== Protein changes after shRNA knockdown of TGS1 in human acute myeloid leukaemia cells [1-278 of 835] ==

Human acute myeloid leukaemia cells expressing an shRNA against TGS1 were compared with cells carrying a control shRNA, using whole-cell lysates and label-free data-independent acquisition mass spectrometry. TGS1 converts the 7-methylguanosine cap of RNAs to 2,2,7-trimethylguanosine. In these cells it is proposed to mark mRNAs for mitochondrial proteins and so promote their translation.

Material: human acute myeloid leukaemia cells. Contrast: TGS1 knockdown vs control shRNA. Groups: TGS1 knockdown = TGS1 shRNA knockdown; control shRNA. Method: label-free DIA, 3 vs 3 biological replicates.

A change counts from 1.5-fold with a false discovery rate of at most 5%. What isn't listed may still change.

Of 6660 proteins tested, 463 were higher and 372 lower in “TGS1 knockdown” than in “control shRNA”.

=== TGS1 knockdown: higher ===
gene_name	accession	name	fold	q
NRP1	O14786	Neuropilin-1	10x	8e-07
CD86	P42081	T-lymphocyte activation antigen CD86	6.7x	5e-06
SERPINB1	P30740	Leukocyte elastase inhibitor	6.5x	4e-05
THBD	P07204	Thrombomodulin	6x	5e-07
EPB41L3	Q9Y2J2	Band 4.1-like protein 3	5.3x	3e-07
FCGR2B	P31994	Low affinity immunoglobulin gamma Fc region receptor II-b	5.1x	2e-07
IFIT2	P09913	Interferon-induced protein with tetratricopeptide repeats 2	4.6x	8e-07
CD300A	Q9UGN4	CMRF35-like molecule 8	4.3x	2e-06
SULF2	Q8IWU5	Extracellular sulfatase Sulf-2	4.1x	1e-05
TGFBI	Q15582	Transforming growth factor-beta-induced protein ig-h3	4x	2e-05
RPL38	P63173	Large ribosomal subunit protein eL38	4x	7e-06
HMOX1	P09601	Heme oxygenase 1	3.9x	3e-07
ZFP36L1	Q07352	mRNA decay activator protein ZFP36L1	3.9x	5e-06
SERPINB9	P50453	Serpin B9	3.8x	3e-07
CD14	P08571	Monocyte differentiation antigen CD14	3.7x	8e-05
VCAN	P13611	Versican core protein	3.7x	7e-07
YES1	P07947	Tyrosine-protein kinase Yes	3.6x	3e-06
OASL	Q15646	2'-5'-oligoadenylate synthase-like protein	3.5x	3e-06
ISG20	Q96AZ6	Interferon-stimulated gene 20 kDa protein	3.5x	2e-05
RBIS	Q8N0T1	Ribosomal biogenesis factor	3.4x	2e-05
DHX58	Q96C10	ATP-dependent RNA helicase DHX58	3.2x	1e-05
CD109	Q6YHK3	CD109 antigen	3.2x	4e-06
HCLS1	P14317	Hematopoietic lineage cell-specific protein	3.2x	5e-06
IFI44L	Q53G44	Interferon-induced protein 44-like	3.1x	2e-06
AHNAK	Q09666	Neuroblast differentiation-associated protein AHNAK	3.1x	6e-06
DLL1	O00548	Delta-like protein 1	3.1x	4e-06
FERMT2	Q96AC1	Fermitin family homolog 2	3.1x	4e-06
ICAM1	P05362	Intercellular adhesion molecule 1	3.1x	2e-06
HCK	P08631	Tyrosine-protein kinase HCK	3.1x	2e-06
IFIT1	P09914	Antiviral innate immune response effector IFIT1	3x	9e-07
MYOF	Q9NZM1	Myoferlin	3x	3e-06
IFIT3	O14879	Interferon-induced protein with tetratricopeptide repeats 3	3x	9e-07
CRIP1	P50238	Cysteine-rich protein 1	3x	0.0001
CALU	O43852	Calumenin	3x	4e-06
IL16	Q14005	Pro-interleukin-16	2.9x	0.0001
LSP1	P33241	Lymphocyte-specific protein 1	2.8x	0.001
FCHO2	Q0JRZ9	F-BAR domain only protein 2	2.8x	0.0003
HELZ2	Q9BYK8	3'-5' exoribonuclease HELZ2	2.8x	3e-06
ABHD4	Q8TB40	(Lyso)-N-acylphosphatidylethanolamine lipase	2.7x	2e-05
CLN6	Q9NWW5	Ceroid-lipofuscinosis neuronal protein 6	2.6x	0.002
SEPTIN10	Q9P0V9	Septin-10	2.6x	7e-06
SEMA4C	Q9C0C4	Semaphorin-4C	2.5x	2e-06
ANTXR2	P58335	Anthrax toxin receptor 2	2.5x	0.0002
OAS1	P00973	2'-5'-oligoadenylate synthase 1	2.4x	6e-05
CCDC28A	Q8IWP9	Coiled-coil domain-containing protein 28A	2.4x	0.0007
MAP3K11	Q16584	Mitogen-activated protein kinase kinase kinase 11	2.4x	0.0004
ELMOD2	Q8IZ81	ELMO domain-containing protein 2	2.4x	2e-05
ZNF593	O00488	Zinc finger protein 593	2.4x	0.001
ANTXR1	Q9H6X2	Anthrax toxin receptor 1	2.4x	0.0001
CCR1	P32246	C-C chemokine receptor type 1	2.4x	0.0002
DAP	P51397	Death-associated protein 1	2.4x	0.005
ITM2B	Q9Y287	Integral membrane protein 2B	2.4x	0.0001
MEFV	O15553	Pyrin	2.4x	4e-06
SCD	O00767	Stearoyl-CoA desaturase	2.4x	0.004
VCPIP1	Q96JH7	Deubiquitinating protein VCPIP1	2.3x	4e-06
ULK1	O75385	Serine/threonine-protein kinase ULK1	2.3x	7e-05
NBEAL1	Q6ZS30	Neurobeachin-like protein 1	2.3x	0.0002
CD101	Q93033	Immunoglobulin superfamily member 2	2.3x	3e-05
MYO1G	B0I1T2	Unconventional myosin-Ig	2.3x	3e-05
CD93	Q9NPY3	Complement component C1q receptor	2.3x	0.0002
EIF4H	Q15056	Eukaryotic translation initiation factor 4H	2.3x	0.005
CALB2	P22676	Calretinin	2.3x	2e-05
RNF149	Q8NC42	E3 ubiquitin-protein ligase RNF149	2.2x	0.0003
EIF4B	P23588	Eukaryotic translation initiation factor 4B	2.2x	0.0007
RGS3	P49796	Regulator of G-protein signaling 3	2.2x	0.001
MPZL1	O95297	Myelin protein zero-like protein 1	2.2x	4e-05
OSMR	Q99650	Oncostatin-M-specific receptor subunit beta	2.2x	5e-05
TGM2	P21980	Protein-glutamine gamma-glutamyltransferase 2	2.2x	4e-05
RUFY2	Q8WXA3	RUN and FYVE domain-containing protein 2	2.2x	2e-05
SPOCK1	Q08629	Testican-1	2.2x	3e-05
ZYX	Q15942	Zyxin	2.2x	5e-06
ERMAP	Q96PL5	Erythroid membrane-associated protein	2.2x	0.0009
ISG15	P05161	Ubiquitin-like protein ISG15	2.2x	1e-05
AJUBA	Q96IF1	LIM domain-containing protein ajuba	2.2x	0.0001
TBC1D4	O60343	TBC1 domain family member 4	2.2x	3e-05
ITGAV	P06756	Integrin alpha-V	2.1x	0.0005
RESF1	Q9HCM1	Retroelement silencing factor 1	2.1x	0.002
NLRP1	Q9C000	NACHT, LRR and PYD domains-containing protein 1	2.1x	3e-05
SPRY4	Q9C004	Protein sprouty homolog 4	2.1x	2e-05
SAMD9L	Q8IVG5	Sterile alpha motif domain-containing protein 9-like	2.1x	0.0003
FBXL20	Q96IG2	F-box/LRR-repeat protein 20	2.1x	3e-05
POMT1	Q9Y6A1	Protein O-mannosyl-transferase 1	2.1x	0.002
RPS6KA5	O75582	Ribosomal protein S6 kinase alpha-5	2.1x	3e-05
IFIH1	Q9BYX4	Interferon-induced helicase C domain-containing protein 1	2.1x	2e-05
RRAS	P10301	Ras-related protein R-Ras	2.1x	8e-05
IFI44	Q8TCB0	Interferon-induced protein 44	2.1x	2e-05
FAU	P62861	Ubiquitin-like FUBI-ribosomal protein eS30 fusion protein	2.1x	0.002
CA2	P00918	Carbonic anhydrase 2	2x	0.0001
TNFRSF1B	P20333	Tumor necrosis factor receptor superfamily member 1B	2x	8e-05
DOCK6	Q96HP0	Dedicator of cytokinesis protein 6	2x	0.0004
IL1RN	P18510	Interleukin-1 receptor antagonist protein	2x	3e-05
PGM2L1	Q6PCE3	Glucose 1,6-bisphosphate synthase	2x	6e-05
HMGB1	P09429	High mobility group protein B1	2x	0.0002
LPXN	O60711	Leupaxin	2x	1e-05
IRS1	P35568	Insulin receptor substrate 1	2x	4e-05
SLC2A3	P11169	Solute carrier family 2, facilitated glucose transporter member 3	2x	6e-05
IRF9	Q00978	Interferon regulatory factor 9	2x	8e-05
ACP3	P15309	Prostatic acid phosphatase	2x	2e-05
NR3C1	P04150	Glucocorticoid receptor	2x	2e-05
H1-10	Q92522	Histone H1.10	2x	0.0009
IL1B	P01584	Interleukin-1 beta	2x	0.0002
TOR1B	O14657	Torsin-1B	2x	0.0001
NT5E	P21589	5'-nucleotidase	2x	0.0006
USP33	Q8TEY7	Ubiquitin carboxyl-terminal hydrolase 33	2x	0.003
CIR1	Q86X95	Corepressor interacting with RBPJ 1	2x	0.001
DERPC	P0CG12	Decreased expression in renal and prostate cancer protein	2x	0.0004
TMEM181	Q9P2C4	Transmembrane protein 181	2x	0.0002
ZFYVE16	Q7Z3T8	Zinc finger FYVE domain-containing protein 16	2x	0.0001
RAB31	Q13636	Ras-related protein Rab-31	2x	0.0001
THEMIS2	Q5TEJ8	Protein THEMIS2	2x	2e-05
PLEKHG2	Q9H7P9	Pleckstrin homology domain-containing family G member 2	1.9x	0.0002

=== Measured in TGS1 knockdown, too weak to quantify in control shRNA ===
gene	accession	description	replicates_detected
ACAP1	Q15027	Arf-GAP with coiled-coil, ANK repeat and PH domain-containing protein 1	3/3
AGXT	P21549	Alanine--glyoxylate aminotransferase	3/3
RPP14	O95059	Ribonuclease P protein subunit p14	3/3
ZNF503	Q96F45	Zinc finger protein 503	3/3
GPR84	Q9NQS5	G-protein coupled receptor 84	3/3
CTTN	Q14247	Src substrate cortactin	3/3
RTN4RL2	Q86UN3	Reticulon-4 receptor-like 2	3/3
ITGB7	P26010	Integrin beta-7	3/3
CD163	Q86VB7	Scavenger receptor cysteine-rich type 1 protein M130	3/3
SAMSN1	Q9NSI8	SAM domain-containing protein SAMSN-1	3/3
LGR4	Q9BXB1	Leucine-rich repeat-containing G-protein coupled receptor 4	3/3
GAS6	Q14393	Growth arrest-specific protein 6	3/3
ERRFI1	Q9UJM3	ERBB receptor feedback inhibitor 1	3/3
IGFBP5	P24593	Insulin-like growth factor-binding protein 5	3/3
SCAPER	Q9BY12	S phase cyclin A-associated protein in the endoplasmic reticulum	3/3
SSH1	Q8WYL5	Protein phosphatase Slingshot homolog 1	3/3
PGBD5	Q8N414	PiggyBac transposable element-derived protein 5	3/3
CRTC3	Q6UUV7	CREB-regulated transcription coactivator 3	3/3
ZNF395	Q9H8N7	Zinc finger protein 395	3/3
SIAH1	Q8IUQ4	E3 ubiquitin-protein ligase SIAH1	3/3
PDE3B	Q13370	cGMP-inhibited 3',5'-cyclic phosphodiesterase 3B	3/3
SECISBP2	Q96T21	Selenocysteine insertion sequence-binding protein 2	3/3
PTGS2	P35354	Prostaglandin G/H synthase 2	3/3
SNX13	Q9Y5W8	Sorting nexin-13	3/3
DHRS3	O75911	Short-chain dehydrogenase/reductase 3	3/3
ZNF703	Q9H7S9	Zinc finger protein 703	3/3
DAAM1	Q9Y4D1	Disheveled-associated activator of morphogenesis 1	3/3
ST8SIA4	Q92187	CMP-N-acetylneuraminate-poly-alpha-2,8-sialyltransferase	3/3
RDH10	Q8IZV5	Retinol dehydrogenase 10	3/3
YIF1A	O95070	Protein YIF1A	3/3
CYFIP2	Q96F07	Cytoplasmic FMR1-interacting protein 2	3/3
SLC38A9	Q8NBW4	Neutral amino acid transporter 9	3/3
RHOB	P62745	Rho-related GTP-binding protein RhoB	3/3
RTTN	Q86VV8	Rotatin	3/3
TGFA	P01135	Protransforming growth factor alpha	3/3
FGD2	Q7Z6J4	FYVE, RhoGEF and PH domain-containing protein 2	3/3
SUFU	Q9UMX1	Suppressor of fused homolog	3/3
CYP4V2	Q6ZWL3	Cytochrome P450 4V2	3/3
PLD2	O14939	Phospholipase D2	3/3
USP53	Q70EK8	Ubiquitin carboxyl-terminal hydrolase 53	3/3
ADCY7	P51828	Adenylate cyclase type 7	3/3
TBC1D25	Q3MII6	TBC1 domain family member 25	3/3
EFNB3	Q15768	Ephrin-B3	3/3
RCN2	Q14257	Reticulocalbin-2	3/3
CD180	Q99467	CD180 antigen	3/3
GBP2	P32456	Guanylate-binding protein 2	3/3
BRIP1	Q9BX63	Fanconi anemia group J protein	3/3
UNKL	Q9H9P5	Putative E3 ubiquitin-protein ligase UNKL	3/3
H1-2	P16403	Histone H1.2	3/3
ARHGEF12	Q9NZN5	Rho guanine nucleotide exchange factor 12	3/3
SERPINE2	P07093	Glia-derived nexin	3/3
FBXO28	Q9NVF7	F-box only protein 28	3/3
KIF21A	Q7Z4S6	Kinesin-like protein KIF21A	3/3
NPR3	P17342	Atrial natriuretic peptide receptor 3	3/3
OSBPL3	Q9H4L5	Oxysterol-binding protein-related protein 3	3/3
SLC12A7	Q9Y666	Solute carrier family 12 member 7	3/3

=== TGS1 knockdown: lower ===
symbol	accession	description	fold	q
CCKBR	P32239	Gastrin/cholecystokinin type B receptor	6.2x	0.0002
SDHB	P21912	Succinate dehydrogenase [ubiquinone] iron-sulfur subunit, mitochondrial	5.3x	1e-05
MAP1LC3A	Q9H492	Microtubule-associated protein 1 light chain 3 alpha	4.7x	3e-06
CDA	P32320	Cytidine deaminase	4.7x	7e-05
VIM	P08670	Vimentin	4x	0.0006
SPPL2B	Q8TCT7	Signal peptide peptidase-like 2B	3.9x	2e-06
WDR19	Q8NEZ3	WD repeat-containing protein 19	3.7x	0.0001
TGS1	Q96RS0	Trimethylguanosine synthase	3.6x	2e-06
SDHC	Q99643	Succinate dehydrogenase cytochrome b560 subunit, mitochondrial	3.2x	9e-06
LAMP5	Q9UJQ1	Lysosome-associated membrane glycoprotein 5	3.2x	3e-06
CNOT6	Q9ULM6	CCR4-NOT transcription complex subunit 6	3x	4e-05
SKP2	Q13309	S-phase kinase-associated protein 2	2.8x	3e-05
JAG1	P78504	Protein jagged-1	2.8x	3e-05
ADA2	Q9NZK5	Adenosine deaminase 2	2.8x	1e-05
SFXN2	Q96NB2	Sideroflexin-2	2.8x	2e-05
ARMT1	Q9H993	Damage-control phosphatase ARMT1	2.7x	4e-06
PLXNA2	O75051	Plexin-A2	2.7x	5e-05
AKR1C2	P52895	Aldo-keto reductase family 1 member C2	2.6x	3e-06
COX7C	P15954	Cytochrome c oxidase subunit 7C, mitochondrial	2.6x	0.0002
UAP1	Q16222	UDP-N-acetylhexosamine pyrophosphorylase	2.5x	1e-05
SDHA	P31040	Succinate dehydrogenase [ubiquinone] flavoprotein subunit, mitochondrial	2.5x	9e-05
SLC39A14	Q15043	Metal cation symporter ZIP14	2.5x	0.0002
ACO1	P21399	Cytoplasmic aconitate hydratase	2.4x	6e-06
DHFR	P00374	Dihydrofolate reductase	2.4x	4e-06
MT-ATP8	P03928	ATP synthase F(0) complex subunit 8	2.4x	0.0001
CAMSAP2	Q08AD1	Calmodulin-regulated spectrin-associated protein 2	2.3x	0.0003
GOLGA1	Q92805	Golgin subfamily A member 1	2.3x	1e-05
PTAR1	Q7Z6K3	Protein prenyltransferase alpha subunit repeat-containing protein 1	2.3x	2e-05
GLYR1	Q49A26	Cytokine-like nuclear factor N-PAC	2.3x	5e-05
MTFP1	Q9UDX5	Mitochondrial fission process protein 1	2.3x	7e-05
MLEC	Q14165	Malectin	2.3x	3e-06
PRDX4	Q13162	Peroxiredoxin-4	2.3x	6e-05
ATP5ME	P56385	ATP synthase F(0) complex subunit e, mitochondrial	2.3x	6e-05
GTSF1	Q8WW33	Gametocyte-specific factor 1	2.2x	2e-05
SYNJ2BP	P57105	Synaptojanin-2-binding protein	2.2x	0.0001
SPECC1	Q5M775	Cytospin-B	2.2x	0.0006
TPI1	P60174	Triosephosphate isomerase	2.2x	0.0004
CIRBP	Q14011	Cold-inducible RNA-binding protein	2.2x	0.0004
ATP5F1E/ATP5F1EP2	P56381	ATP synthase F(1) complex subunit epsilon, mitochondrial	2.2x	0.0001
EXTL2	Q9UBQ6	Exostosin-like 2	2.2x	5e-05
GABARAPL2	P60520	Gamma-aminobutyric acid receptor-associated protein-like 2	2.2x	1e-05
PRAM1	Q96QH2	PML-RARA-regulated adapter molecule 1	2.2x	7e-05
SKAP2	O75563	Src kinase-associated phosphoprotein 2	2.2x	0.0003
FN3KRP	Q9HA64	Ketosamine-3-kinase	2.1x	2e-05
ZNRD2	O60232	Protein ZNRD2	2.1x	0.0002
ADRB2	P07550	Beta-2 adrenergic receptor	2.1x	0.0004
AHCY	P23526	Adenosylhomocysteinase	2.1x	3e-05
ATP5MG	O75964	ATP synthase F(0) complex subunit g, mitochondrial	2.1x	8e-05
TIMM10B	Q9Y5J6	Mitochondrial import inner membrane translocase subunit Tim10 B	2.1x	0.0006
ATP5MK	Q96IX5	ATP synthase F(0) complex subunit k, mitochondrial	2.1x	9e-05
GNPDA2	Q8TDQ7	Glucosamine-6-phosphate deaminase 2	2.1x	0.0003
PYCARD	Q9ULZ3	Apoptosis-associated speck-like protein containing a CARD	2.1x	0.0009
ANAPC10	Q9UM13	Anaphase-promoting complex subunit 10	2.1x	9e-05
DCXR	Q7Z4W1	L-xylulose reductase	2.1x	5e-05
RDX	P35241	Radixin	2.1x	9e-05
BIN2	Q9UBW5	Bridging integrator 2	2x	2e-05
FAS	P25445	Tumor necrosis factor receptor superfamily member 6	2x	0.0002
AGT	P01019	Angiotensinogen	2x	6e-05
MRPL12	P52815	Large ribosomal subunit protein bL12m	2x	9e-06
TAX1BP1	Q86VP1	Tax1-binding protein 1	2x	4e-05
RBMS1	P29558	RNA-binding motif, single-stranded-interacting protein 1	2x	0.0004
MYCBP	Q99417	c-Myc-binding protein	2x	0.0002
PPFIA1	Q13136	Liprin-alpha-1	2x	1e-05
RPRD1B	Q9NQG5	Regulation of nuclear pre-mRNA domain-containing protein 1B	2x	0.001
NDUFA7	O95182	NADH dehydrogenase [ubiquinone] 1 alpha subcomplex subunit 7	2x	0.0001
ERP29	P30040	Endoplasmic reticulum resident protein 29	2x	0.0001
CDKN2A	P42771	Cyclin-dependent kinase inhibitor 2A	2x	0.0001
DUT	P33316	Deoxyuridine 5'-triphosphate nucleotidohydrolase, mitochondrial	2x	6e-05
RAB37	Q96AX2	Ras-related protein Rab-37	2x	0.0003
PRDX2	P32119	Peroxiredoxin-2	2x	8e-05
SEC11C	Q9BY50	Signal peptidase complex catalytic subunit SEC11C	2x	0.0003
SLC25A24	Q6NUK1	Mitochondrial adenyl nucleotide antiporter SLC25A24	1.9x	0.0002
RPIA	P49247	Ribose-5-phosphate isomerase	1.9x	0.0004
NDUFB10	O96000	NADH dehydrogenase [ubiquinone] 1 beta subcomplex subunit 10	1.9x	0.0001
ITGA4	P13612	Integrin alpha-4	1.9x	1e-05
FHIP2B	Q86V87	FHF complex subunit HOOK-interacting protein 2B	1.9x	0.003
MRPL17	Q9NRX2	Large ribosomal subunit protein bL17m	1.9x	0.0003
PRTN3	P24158	Myeloblastin	1.9x	5e-05
STOML2	Q9UJZ1	Stomatin-like protein 2, mitochondrial	1.9x	9e-05
MIF4GD	A9UHW6	MIF4G domain-containing protein	1.9x	5e-05
ACP6	Q9NPH0	Lysophosphatidic acid phosphatase type 6	1.9x	5e-05
CHCHD6	Q9BRQ6	MICOS complex subunit MIC25	1.9x	0.0005
ATP5PD	O75947	ATP synthase peripheral stalk subunit d, mitochondrial	1.9x	0.0003
TBC1D5	Q92609	TBC1 domain family member 5	1.9x	1e-05
CASP9	P55211	Caspase-9	1.9x	0.0006
ATP5F1B	P06576	ATP synthase F(1) complex subunit beta, mitochondrial	1.9x	0.0003
KCNA3	P22001	Potassium voltage-gated channel subfamily A member 3	1.9x	0.0004
PHF6	Q8IWS0	PHD finger protein 6	1.9x	2e-05
CYBB	P04839	NADPH oxidase 2	1.9x	5e-05
P3H3	Q8IVL6	Prolyl 3-hydroxylase 3	1.9x	0.0002
SIAE	Q9HAT2	Sialate O-acetylesterase	1.9x	0.0008
DAD1	P61803	Dolichyl-diphosphooligosaccharide--protein glycosyltransferase subunit DAD1	1.9x	0.0001
PDLIM5	Q96HC4	PDZ and LIM domain protein 5	1.9x	0.0001
ATP5PO	P48047	ATP synthase peripheral stalk subunit OSCP, mitochondrial	1.9x	0.0005
VMA21	Q3ZAQ7	Vacuolar ATPase assembly integral membrane protein VMA21	1.9x	8e-05
COX7A2	P14406	Cytochrome c oxidase subunit 7A2, mitochondrial	1.9x	0.0002
COX5B	P10606	Cytochrome c oxidase subunit 5B, mitochondrial	1.9x	0.0007
COQ4	Q9Y3A0	Ubiquinone biosynthesis protein COQ4 homolog, mitochondrial	1.8x	0.0004
GFER	P55789	FAD-linked sulfhydryl oxidase ALR	1.8x	0.003
CD209	Q9NNX6	CD209 antigen	1.8x	0.003
PHB1	P35232	Prohibitin 1	1.8x	0.001
PGM1	P36871	Phosphoglucomutase-1	1.8x	0.0001
MAPKAPK3	Q16644	MAP kinase-activated protein kinase 3	1.8x	0.0002
TIMM9	Q9Y5J7	Mitochondrial import inner membrane translocase subunit Tim9	1.8x	0.003
ATP5F1C	P36542	ATP synthase F(1) complex subunit gamma, mitochondrial	1.8x	0.0004
ADAM15	Q13444	Disintegrin and metalloproteinase domain-containing protein 15	1.8x	0.0005
UQCRB	P14927	Cytochrome b-c1 complex subunit 7	1.8x	0.0006
TXNDC9	O14530	Thioredoxin domain-containing protein 9	1.8x	0.0002
HSPA6	P17066	Heat shock 70 kDa protein 6	1.8x	8e-05
FAM98C	Q17RN3	Protein FAM98C	1.8x	0.0001
TM7SF3	Q9NS93	Transmembrane 7 superfamily member 3	1.8x	0.0002

Among proteins that rise are myeloid differentiation and activation markers (CD14, CD86, CD163, FCGR2B, ICAM1, HCK, LYN). Interferon-stimulated genes (IFIT2, OASL, ISG20, ISG15, IFI44L) also rise, and this type of response can partly reflect off-target effects of the shRNA rather than loss of TGS1 itself. Among proteins that fall are the succinate dehydrogenase subunits SDHA, SDHB and SDHC, along with COX7C, MT-ATP8 and the pyruvate carrier MPC1.